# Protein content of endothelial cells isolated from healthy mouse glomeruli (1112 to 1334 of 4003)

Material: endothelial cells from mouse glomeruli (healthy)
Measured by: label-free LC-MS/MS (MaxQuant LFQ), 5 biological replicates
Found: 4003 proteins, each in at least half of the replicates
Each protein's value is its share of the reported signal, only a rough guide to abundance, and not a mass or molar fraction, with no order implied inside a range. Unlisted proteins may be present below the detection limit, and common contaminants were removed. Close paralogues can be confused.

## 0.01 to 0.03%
Abce1 [P61222]
Abcf1 [Q6P542]
Abi1 [Q8CBW3]
Acadsb [Q9DBL1]
Acbd3 [Q8BMP6]
Actl6a [Q9Z2N8]
Adcy4 [Q91WF3]
Adpgk [Q8VDL4]
Adsl [P54822]
Afap1l2 [Q5DTU0]
Ankrd44 [B2RXR6]
Ap1g1 [P22892]
Ap3d1 [O54774]
Arglu1 [Q3UL36]
Arhgap17 [Q3UIA2]
Arhgap26 [Q6ZQ82]
Arhgef1 [Q61210]
Arhgef2 [Q60875]
Asap2 [Q7SIG6]
Atp5f1d [Q9D3D9]
Bclaf1 [Q8K019]
Blvra [Q9CY64]
Blvrb [Q923D2]
C4b [P01029]
Capn5 [O08688]
Cbx1 [P83917]
Cd2ap [Q9JLQ0]
Cdk17 [Q8K0D0]
Cep135 [Q6P5D4]
Chtop [Q9CY57]
Cnot1 [Q6ZQ08]
Cops2 [P61202]
Cox5a [P12787]
Cpt2 [P52825]
Cryz [P47199]
Csnk2a1 [Q60737]
Ctcf [Q61164]
Cyp2d22 [Q9JKY7]
Dbt [P53395]
Ddx19a [Q61655]
Dhrs7 [Q9CXR1]
Dlc1 [Q9R0Z9]
Dnajc3 [Q91YW3]
Ece1 [Q4PZA2]
Edc4 [Q3UJB9]
Eif3h [Q91WK2]
Eif4b [Q8BGD9]
Enpp4 [Q8BTJ4]
Ewsr1 [Q61545]
Exoc4 [O35382]
Exoc7 [O35250]
Farsa [Q8C0C7]
Farsb [Q9WUA2]
Fcho2 [Q3UQN2]
G6pdx [Q00612]
Gls [D3Z7P3]
Golgb1 [E9QAH1]
H2ac21 [Q64522]
Hmgn5 [Q9JL35]
Hmox2 [O70252]
Inpp1 [P49442]
Inpp5b [Q8K337]
Isyna1 [Q9JHU9]
Ivd [Q9JHI5]
Jak1 [P52332]
Kank2 [Q8BX02]
Lamp1 [P11438]
Lims2 [Q91XD2]
Lrba [Q9ESE1]
Map1s [Q8C052]
Mesd [Q9ERE7]
Metap2 [O08663]
Mia3 [Q8BI84]
Myef2 [Q8C854]
Nans [Q99J77]
Nap1l4 [Q78ZA7]
Nck1 [Q99M51]
Ndufa9 [Q9DC69]
Ndufb10 [Q9DCS9]
Nipsnap2 [O55126]
Npr1 [P18293]
Nucks1 [Q80XU3]
Nudc [O35685]
Nup98 [Q6PFD9]
Pc [Q05920]
Pcyt1a [P49586]
Pdlim2 [Q8R1G6]
Pfas [Q5SUR0]
Pi16 [F6QYZ5]
Polr2b [Q8CFI7]
Ppp1r7 [Q3UM45]
Ppp3ca [P63328]
Prmt1 [Q9JIF0]
Prpf40a [Q9R1C7]
Psmc4 [P54775]
Psmd5 [Q8BJY1]
Ptms [Q9D0J8]
Rab12 [P35283]
Rapgef3 [Q8VCC8]
Rcn2 [Q8BP92]
S100a10 [P08207]
Sars1 [P26638]
Sart1 [Q9Z315]
Scamp3 [O35609]
Scin [Q60604]
Sec22b [O08547]
Sec23a [Q01405]
Sec23b [Q9D662]
Sf1 [Q64213]
Sin3a [Q60520]
Sipa1 [E9Q0Y4]
Slc12a4 [Q9JIS8]
Slc25a20 [Q9Z2Z6]
Sltm [Q8CH25]
Snrpa [Q62189]
Snrpa1 [P57784]
Snx27 [Q3UHD6]
Srprb/Tf [P47758]
Ssr4 [Q62186]
Ssrp1 [Q08943]
Strap [Q9Z1Z2]
Tapbp [Q9R233]
Thop1 [Q8C1A5]
Tmed2 [Q9R0Q3]
Tmed7 [E9Q7G1]
Tom1l2 [Q5SRX1]
Tpd52l2 [Q9CYZ2]
Trim25 [Q61510]
Tspan8 [Q8R3G9]
Txndc5 [Q91W90]
Ube2l3 [P68037]
Vps13c [Q8BX70]
Vps52 [Q8C754]
Xpnpep1 [Q6P1B1]

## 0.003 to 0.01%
Acaa1a/Acaa1b [Q921H8]
Ap2s1 [P62743]
Atp11c [Q9QZW0]
Atp5f1e [P56382]
Atrx [Q61687]
Bicd2 [Q921C5]
Bpnt1 [Q9Z0S1]
Cbx5 [Q61686]
Cdc42ep1 [Q91W92]
Chp1 [P61022]
Cnbp [A0A0N4SVS6]
Cpne3 [Q8BT60]
Cul3 [Q9JLV5]
Ddx42 [Q810A7]
Dnajc10 [Q9DC23]
Dpp3 [Q99KK7]
Dync1li2 [Q6PDL0]
Ebp [P70245]
Eif3g [Q9Z1D1]
Eif5b [Q05D44]
Emc1 [Q8C7X2]
Ero1a [Q8R180]
Fis1 [Q9CQ92]
Fubp3 [A2AJ72]
Gatm [Q9D964]
Gmfb [Q9CQI3]
Golga5 [Q9QYE6]
Golim4 [Q8BXA1]
Gpx1 [P11352]
Gsk3b [Q9WV60]
Hint1 [P70349]
Hmga2 [P52927]
Hnrnph2 [P70333]
Huwe1 [Q7TMY8]
Ifi204 [P0DOV2]
Itpr2 [Q9Z329]
Kiaa1671 [Q8BRV5]
Lnpep [Q8C129]
Lrrc47 [Q505F5]
Luc7l3 [Q5SUF2]
Maoa [Q64133]
Map2k1 [P31938]
Map4k4 [P97820]
Mcc [G3UW40]
Mfge8 [P21956]
Myo5a [Q99104]
Nmt1 [O70310]
Nrm [Q8VC65]
Oat [P29758]
Palm [Q9Z0P4]
Pccb [Q99MN9]
Pcyox1 [Q9CQF9]
Plaa [P27612]
Pnpla6 [Q3TRM4]
Prdx5 [P99029]
Prkaa1 [Q5EG47]
Prrc2c [Q3TLH4]
Psmb4 [P99026]
Psme2 [P97372]
Ptpn23 [Q6PB44]
Qki [Q9QYS9]
Rab5b [P61021]
Rad23b [P54728]
Ranbp1 [P34022]
Rangap1 [P46061]
Rasal2 [D3YUS5]
Rps15 [P62843]
Rps24 [P62849]
Sar1a [P36536]
Slc12a2 [P55012]
Smarca2 [Q6DIC0]
Snrpb/Snrpn [P27048]
Sntb1 [Q99L88]
Sri [Q6P069]
Srrm1 [Q52KI8]
Strn [O55106]
Tars1 [Q9D0R2]
Tcof1 [O08784]
Tecpr1 [Q80VP0]
Timm44 [O35857]
Tmed9 [Q99KF1]
Trip10 [Q8CJ53]
Trnt1 [Q8K1J6]
Ugp2 [Q91ZJ5]
Usp39 [Q3TIX9]
Vapb [Q9QY76]
Wdr82 [Q8BFQ4]
Zc3h18 [Q0P678]
Zmpste24 [Q80W54]